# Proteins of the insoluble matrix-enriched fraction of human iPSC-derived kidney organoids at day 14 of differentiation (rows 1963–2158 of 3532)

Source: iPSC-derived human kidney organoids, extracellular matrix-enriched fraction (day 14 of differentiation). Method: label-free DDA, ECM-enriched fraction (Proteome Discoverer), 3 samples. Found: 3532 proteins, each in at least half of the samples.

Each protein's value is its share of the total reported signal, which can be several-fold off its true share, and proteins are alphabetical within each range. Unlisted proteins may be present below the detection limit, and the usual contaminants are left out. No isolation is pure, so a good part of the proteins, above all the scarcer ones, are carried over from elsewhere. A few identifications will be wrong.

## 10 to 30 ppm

| gene | accession | name | annotated in |
| --- | --- | --- | --- |
| AARSD1 | Q9BTE6 | Alanyl-tRNA editing protein Aarsd1 | cytoplasm |
| ABAT | B7Z1V4 | cDNA FLJ56034, highly similar to 4-aminobutyrate aminotransferase, mitochondrial |  |
| ABCF2 | Q9UG63 | ATP-binding cassette sub-family F member 2 |  |
| ABHD11 | Q8NFV4 | sn-1-specific diacylglycerol lipase ABHD11 | mitochondrion |
| ABHD14B | B4DNR3 | cDNA FLJ52710, highly similar to Abhydrolase domain-containing protein 14B |  |
| ACOX1 | A0A024R8T3 | Acyl-coenzyme A oxidase |  |
| ACSS2 | Q6DKJ3 | acetyl-coenzyme A synthetase |  |
| ADRM1 | Q16186 | Proteasomal ubiquitin receptor ADRM1 | cytoplasm and nucleus |
| AHDC1 | Q5TGY3 | Transcription factor Gibbin | nucleus and chromosome |
| ANGPTL2 | Q9UKU9 | Angiopoietin-related protein 2 | secreted |
| ANPEP | Q59E93 | aminopeptidase |  |
| ARGLU1 | Q9NWB6 | Arginine and glutamate-rich protein 1 | nucleus and chromosome |
| ARID2 | Q68CP9 | AT-rich interactive domain-containing protein 2 | nucleus |
| ARL6IP4 | F8WCT1 | ADP-ribosylation factor-like protein 6-interacting protein 4 |  |
| ARMT1 | Q9H993 | Damage-control phosphatase ARMT1 |  |
| ATP6V1H | Q9UI12 | V-type proton ATPase subunit H | cytoplasmic vesicle and clathrin-coated vesicle membrane |
| AUH | Q13825 | Methylglutaconyl-CoA hydratase, mitochondrial | mitochondrion |
| BPTF | F5GXF5 | Nucleosome-remodeling factor subunit BPTF |  |
| BRD4 | O60885 | Bromodomain-containing protein 4 | nucleus and chromosome |
| C19orf70 | A0A140TA86 | MICOS complex subunit MIC13 |  |
| C5orf24 | Q7Z6I8 | UPF0461 protein C5orf24 |  |
| CBR4 | Q8N4T8 | 3-oxoacyl-[acyl-carrier-protein] reductase | mitochondrion |
| CBX2 | Q14781 | Chromobox protein homolog 2 | nucleus and chromosome |
| CCDC22 | O60826 | Coiled-coil domain-containing protein 22 | endosome and cytoplasm |
| CD9 | G8JLH6 | tetraspanin |  |
| CDC40 | O60508 | Pre-mRNA-processing factor 17 | nucleus |
| CENPC | Q03188 | Centromere protein C | nucleus and chromosome |
| CFAP20 | Q9Y6A4 | Cilia- and flagella-associated protein 20 | nucleus and cytoplasm |
| CGN | Q9P2M7 | Cingulin | cell junction and tight junction |
| CHD7 | A0A024R7V7 | Chromodomain helicase DNA binding protein 7, isoform CRA_a |  |
| CHID1 | B4DN31 |  |  |
| CHMP1A | F8VUA2 | Charged multivesicular body protein 1a |  |
| CHMP4B | Q9H444 | Charged multivesicular body protein 4b | cytoplasm and cytosol |
| CIAO1 | O76071 | Probable cytosolic iron-sulfur protein assembly protein CIAO1 | cytoplasm |
| COL11A1 | D3DT71 | Collagen, type XI, alpha 1, isoform CRA_b |  |
| COPE | O14579 | Coatomer subunit epsilon | cytoplasm and Golgi |
| COPS3 | Q9UNS2 | COP9 signalosome complex subunit 3 | cytoplasm and nucleus |
| COPS8 | E9PGT6 | COP9 signalosome complex subunit 8 |  |
| CPOX | P36551 | Oxygen-dependent coproporphyrinogen-III oxidase, mitochondrial | mitochondrion |
| CPSF2 | Q9P2I0 | Cleavage and polyadenylation specificity factor subunit 2 | nucleus |
| CPT1A | B2RAQ8 | cDNA, FLJ95058, highly similar to Homo sapiens carnitine palmitoyltransferase 1A (liver) (CPT1A),nuclear gene encoding mitochondrial protein, mRNA |  |
| CRELD1 | A0A024R2G1 | Cysteine-rich with EGF-like domains 1, isoform CRA_b |  |
| CSTF3 | Q12996 | Cleavage stimulation factor subunit 3 | nucleus |
| CUL4A | Q13619 | Cullin-4A |  |
| CXCL12 | P48061 | Stromal cell-derived factor 1 | secreted |
| DACH1 | Q9UI36 | Dachshund homolog 1 | nucleus |
| DDT | J3KQ18 | D-dopachrome decarboxylase |  |
| DDX10 | Q86VR6 | RNA helicase |  |
| DHRS4L2 | D5KJA1 | dehydrogenase/reductase (SDR family) member 4 like 2A3 |  |
| DHRS7B | A0A0C4DGQ8 | Dehydrogenase/reductase SDR family member 7B |  |
| DNAAF5 | Q86Y56 | Dynein axonemal assembly factor 5 | cytoplasm and dynein axonemal particle |
| DNAJC13 | O75165 | DnaJ homolog subfamily C member 13 | early endosome and early endosome membrane |
| DRG2 | A8MZF9 | Developmentally-regulated GTP-binding protein 2 |  |
| DYNC1LI2 | O43237 | Cytoplasmic dynein 1 light intermediate chain 2 | cytoplasm and cytoskeleton |
| EDC4 | Q6P2E9 | Enhancer of mRNA-decapping protein 4 | cytoplasm and p-body |
| EED | O75530 | Polycomb protein EED | nucleus and chromosome |
| EEFSEC | P57772 | Selenocysteine-specific elongation factor | cytoplasm and nucleus |
| EFEMP2 | B2RCM5 | cDNA, FLJ96160, highly similar to Homo sapiens EGF-containing fibulin-like extracellular matrix protein 2 (EFEMP2), mRNA |  |
| EIF2B2 | Q9BPX4 | Eukaryotic translation initiation factor 2B, subunit 2 beta, 39kDa |  |
| ELAC2 | B4DT15 | cDNA FLJ56150, highly similar to Zinc phosphodiesterase ELAC protein 2 |  |
| EMC2 | A8K4K9 |  |  |
| EPB41L3 | A0A0A0MRA8 | Band 4.1-like protein 3 |  |
| ERMP1 | Q7Z2K6 | Endoplasmic reticulum metallopeptidase 1 | endoplasmic reticulum |
| ESYT2 | H7BXI1 | Extended synaptotagmin-2 |  |
| EXOC3L4 | Q17RC7 | Exocyst complex component 3-like protein 4 |  |
| EXOSC4 | Q9NPD3 | Exosome complex component RRP41 | cytoplasm and nucleus |
| FIP1L1 | Q6UN15 | Pre-mRNA 3'-end-processing factor FIP1 | nucleus |
| FKBP2 | P26885 | Peptidyl-prolyl cis-trans isomerase FKBP2 | endoplasmic reticulum |
| FLRT3 | Q9NZU0 | Leucine-rich repeat transmembrane protein FLRT3 | cell membrane and presynaptic cell membrane |
| GADD45GIP1 | Q7LAX7 | CKII beta binding protein 2 |  |
| GAK | O14976 | Cyclin-G-associated kinase | cytoplasm and perinuclear region |
| GALC | A0A024R6E8 | galactosylceramidase, isoform CRA_c |  |
| GFM1 | E5KND7 | Elongation factor G, mitochondrial |  |
| GFUS | Q13630 | GDP-L-fucose synthase |  |
| GPC4 | O75487 | Glypican-4 | cell membrane and secreted |
| GPR89B | B4DY51 | cDNA FLJ55546, highly similar to Protein GPR89A |  |
| GTF3C3 | Q9Y5Q9 | General transcription factor 3C polypeptide 3 | nucleus |
| GUK1 | A0A024R3U5 | guanylate kinase 1, isoform CRA_b |  |
| H1-1 | Q02539 | Histone H1.1 | nucleus and chromosome |
| HARS1 | P12081 | Histidine--tRNA ligase, cytoplasmic | cytoplasm |
| HDAC6 | B4DZN1 | histone deacetylase |  |
| HDHD5 | Q9BXW7 | Haloacid dehalogenase-like hydrolase domain-containing 5 |  |
| IGDCC3 | Q8IVU1 | Immunoglobulin superfamily DCC subclass member 3 | membrane |
| IKBIP | Q70UQ0 | Inhibitor of nuclear factor kappa-B kinase-interacting protein | endoplasmic reticulum |
| ILVBL | M0R026 | Acetolactate synthase-like protein |  |
| IMP3 | Q9NV31 | U3 small nucleolar ribonucleoprotein protein IMP3 | nucleus and nucleolus |
| ITPR1 | Q14643 | Inositol 1,4,5-trisphosphate-gated calcium channel ITPR1 | endoplasmic reticulum and cytoplasmic vesicle |
| LDB1 | Q86U70 | LIM domain-binding protein 1 | nucleus |
| LRRC40 | Q9H9A6 | Leucine-rich repeat-containing protein 40 |  |
| LRWD1 | Q9UFC0 | Leucine-rich repeat and WD repeat-containing protein 1 | nucleus and chromosome |
| MAN2B1 | B4E0K9 | Alpha-mannosidase |  |
| MAP7D1 | B3KU03 | cDNA FLJ39022 fis, clone NT2RP7003724, weakly similar to Serine/arginine repetitive matrix protein 1 |  |
| MESD | Q14696 | LRP chaperone MESD | endoplasmic reticulum |
| METAP2 | P50579 | Methionine aminopeptidase 2 | cytoplasm |
| MMS19 | Q96T76 | MMS19 nucleotide excision repair protein homolog | nucleus and cytoplasm |
| MPC2 | Q5R3B4 | Mitochondrial pyruvate carrier |  |
| MPHOSPH8 | Q99549 | M-phase phosphoprotein 8 | nucleus and chromosome |
| MRPL21 | Q7Z2W9 | Large ribosomal subunit protein bL21m | mitochondrion |
| MRPL24 | Q96A35 | Large ribosomal subunit protein uL24m | mitochondrion |
| MRPL38 | Q96DV4 | Large ribosomal subunit protein mL38 | mitochondrion |
| MRPL4 | Q9BYD3 | Large ribosomal subunit protein uL4m | mitochondrion |
| MRPL44 | Q9H9J2 | Large ribosomal subunit protein mL44 | mitochondrion |
| MRPS17 | I3L0E3 | hCG1984214, isoform CRA_a |  |
| MRPS35 | P82673 | Small ribosomal subunit protein mS35 | mitochondrion |
| MRPS5 | P82675 | Small ribosomal subunit protein uS5m | mitochondrion |
| MTDH | Q86UE4 | Protein LYRIC | endoplasmic reticulum and nucleus |
| MYL9 | P24844 | Myosin regulatory light polypeptide 9 | cytoplasm and cytoskeleton |
| NADK2 | Q4G0N4 | NAD kinase 2, mitochondrial | mitochondrion |
| NAT14 | Q8WUY8 | Probable N-acetyltransferase 14 | membrane |
| ND5 | R9Y4B7 | NADH-ubiquinone oxidoreductase chain 5 |  |
| NDUFAF4 | Q9P032 | NADH dehydrogenase [ubiquinone] 1 alpha subcomplex assembly factor 4 | mitochondrion and membrane |
| NECTIN2 | Q92692 | Nectin-2 | cell membrane |
| NOL11 | Q9H8H0 | Nucleolar protein 11 | nucleus and nucleolus |
| NUCB2 | P80303 | Nucleobindin-2 | Golgi and membrane |
| NUDCD1 | Q96RS6 | NudC domain-containing protein 1 | cytoplasm and nucleus |
| OAF | Q86UD1 | Out at first protein homolog |  |
| OGA | O60502 | Protein O-GlcNAcase | nucleus and cytoplasm |
| P4HA1 | P13674 | Prolyl 4-hydroxylase subunit alpha-1 | endoplasmic reticulum |
| PACSIN2 | A0A024R4X1 | Protein kinase C and casein kinase substrate in neurons 2, isoform CRA_a |  |
| PALLD | Q8WX93 | Palladin | cytoplasm and cytoskeleton |
| PDGFC | B2R9K6 | cDNA, FLJ94436, highly similar to Homo sapiens platelet derived growth factor C (PDGFC), mRNA |  |
| PDHX | O00330 | Pyruvate dehydrogenase protein X component, mitochondrial | mitochondrion |
| PDK1 | Q15118 | [Pyruvate dehydrogenase (acetyl-transferring)] kinase isozyme 1, mitochondrial | mitochondrion |
| PDPR | Q8NCN5 | Pyruvate dehydrogenase phosphatase regulatory subunit, mitochondrial | mitochondrion |
| PECR | Q9BY49 | Peroxisomal trans-2-enoyl-CoA reductase | peroxisome |
| PEDS1-UBE2V1 | I3L0A0 | HCG2044781 |  |
| PGM1 | B4DFP1 | cDNA FLJ51818, highly similar to Phosphoglucomutase-1 |  |
| PI4K2A | Q9BTU6 | Phosphatidylinositol 4-kinase type 2-alpha | Golgi and membrane raft |
| PIGT | A0A1W2PNP0 | GPI transamidase component PIG-T |  |
| PLAA | Q9Y263 | Phospholipase A-2-activating protein | nucleus and cytoplasm |
| PLOD3 | B3KQQ3 | cDNA PSEC0016 fis, clone NT2RM1001076, highly similar to Procollagen-lysine,2-oxoglutarate 5-dioxygenase 3 |  |
| POLDIP2 | Q9Y2S7 | Polymerase delta-interacting protein 2 | mitochondrion and nucleus |
| PPAN-P2RY11 | A0A0B4J1V8 | HCG2039996 |  |
| PPP1R9B | Q96SB3 | Neurabin-2 | cytoplasm and cytoskeleton |
| PSMD10 | B1AJY7 | 26S proteasome non-ATPase regulatory subunit 10 |  |
| PSME3 | K7ESG5 | Proteasome activator complex subunit 3 |  |
| PXN | F5GZ78 | Paxillin |  |
| PYCR3 | Q53H96 | Pyrroline-5-carboxylate reductase 3 | cytoplasm |
| QRICH1 | Q2TAL8 | Transcriptional regulator QRICH1 | nucleus and cytoplasm |
| RAB3D | O95716 | Ras-related protein Rab-3D | cell membrane |
| RAI1 | Q7Z5J4 | Retinoic acid-induced protein 1 | cytoplasm and nucleus |
| RAP1GDS1 | P52306 | Rap1 GTPase-GDP dissociation stimulator 1 | cytoplasm and cytosol |
| RCL1 | Q9Y2P8 | RNA 3'-terminal phosphate cyclase-like protein | nucleus and nucleolus |
| RCOR2 | F1T0J8 | REST corepressor 2 |  |
| RDH14 | Q9HBH5 | Retinol dehydrogenase 14 |  |
| RFX3 | P48380 | Transcription factor RFX3 | nucleus |
| RHOC | Q5JR08 | Rho-related GTP-binding protein RhoC |  |
| RNF2 | Q99496 | E3 ubiquitin-protein ligase RING2 | nucleus and cytoplasm |
| RNPEP | A6NKB8 | aminopeptidase B |  |
| RRAGB | Q5VZM2 | Ras-related GTP-binding protein B | cytoplasm and lysosome |
| RRAS | P10301 | Ras-related protein R-Ras | cell membrane |
| SCRN2 | J3QL71 | Secernin-2 |  |
| SCYL1 | Q96KG9 | N-terminal kinase-like protein | cytoplasm and cytoskeleton |
| SEL1L | Q9UBV2 | Protein sel-1 homolog 1 | endoplasmic reticulum |
| SEPT6 | Q6B514 | Septin 6 isoform E |  |
| SERPINE2 | B4DMR3 | cDNA FLJ51896, highly similar to Glia-derived nexin |  |
| SFRP2 | Q96HF1 | Secreted frizzled-related protein 2 | secreted |
| SGTA | O43765 | Small glutamine-rich tetratricopeptide repeat-containing protein alpha | cytoplasm and nucleus |
| SH3GLB2 | B7ZC38 | Endophilin-B2 |  |
| SHPK | A0A0B4J2A0 | Uncharacterized protein |  |
| SMAD2 | Q15796 | Mothers against decapentaplegic homolog 2 | cytoplasm and nucleus |
| SMC6 | Q96SB8 | Structural maintenance of chromosomes protein 6 | nucleus and chromosome |
| SNX27 | Q96L92 | Sorting nexin-27 | early endosome membrane and cytoplasm |
| SNX9 | Q9Y5X1 | Sorting nexin-9 | cytoplasmic vesicle membrane and cell membrane |
| SUMO1 | P63165 | Small ubiquitin-related modifier 1 | nucleus and cytoplasm |
| SUZ12 | Q15022 | Polycomb protein SUZ12 | nucleus |
| SYNJ2BP | P57105 | Synaptojanin-2-binding protein | mitochondrion |
| TMCO1 | B7Z591 | Calcium load-activated calcium channel |  |
| TMEM109 | B4E1S3 | cDNA FLJ57860, highly similar to Transmembrane protein 109 |  |
| TMEM30A | Q9NV96 | Cell cycle control protein 50A | membrane and cell membrane |
| TMT1A | H0YI09 | methyltransferase-like protein 7A |  |
| TMT1B | Q6UX53 | Thiol S-methyltransferase TMT1B | endoplasmic reticulum and lipid droplet |
| TNPO3 | C9J7E5 | transportin-3 |  |
| TP53I3 | Q53FA7 | Quinone oxidoreductase PIG3 |  |
| TPP2 | B7Z920 | cDNA FLJ61714, highly similar to Tripeptidyl-peptidase 2 |  |
| TPX2 | B3KM90 | cDNA FLJ10529 fis, clone NT2RP2000965, highly similar to Targeting protein for Xklp2 |  |
| TSN | Q15631 | Translin | cytoplasm and nucleus |
| UBA3 | Q8TBC4 | NEDD8-activating enzyme E1 catalytic subunit |  |
| UBL5 | Q9BZL1 | Ubiquitin-like protein 5 | cytoplasm and nucleus |
| UBXN1 | Q04323 | UBX domain-containing protein 1 | cytoplasm |
| UFC1 | Q9Y3C8 | Ubiquitin-fold modifier-conjugating enzyme 1 |  |
| UFM1 | P61960 | Ubiquitin-fold modifier 1 | nucleus and cytoplasm |
| UTP11 | Q9Y3A2 | Probable U3 small nucleolar RNA-associated protein 11 | nucleus and nucleolus |
| UTP6 | B3KQ21 | cDNA FLJ32640 fis, clone SYNOV2001033, highly similar to U3 small nucleolar RNA-associated protein 6 homolog |  |
| VIRMA | Q69YN4 | Protein virilizer homolog | nucleus and nucleoplasm |
| WDR77 | Q9BQA1 | Methylosome protein WDR77 | nucleus and cytoplasm |
| YTHDF1 | B4DT65 | cDNA FLJ58619, highly similar to YTH domain protein 1 |  |
| ZC3H11A | E9PQ61 | Zinc finger CCCH domain-containing protein 11A |  |
| ZC3H14 | Q6PJT7 | Zinc finger CCCH domain-containing protein 14 | nucleus and cytoplasm |
| ZMPSTE24 | O75844 | CAAX prenyl protease 1 homolog | endoplasmic reticulum and nucleus |
| ZMYM4 | Q5VZL5 | Zinc finger MYM-type protein 4 |  |
| ZNF219 | Q9P2Y4 | Zinc finger protein 219 | nucleus |
| ZNF384 | D3DUR9 | zinc finger protein 384, isoform CRA_a |  |
| ZNF579 | Q8NAF0 | Zinc finger protein 579 | nucleus |
| ZNF629 | Q9UEG4 | Zinc finger protein 629 | nucleus |
| ZNF787 | Q6DD87 | Zinc finger protein 787 | nucleus |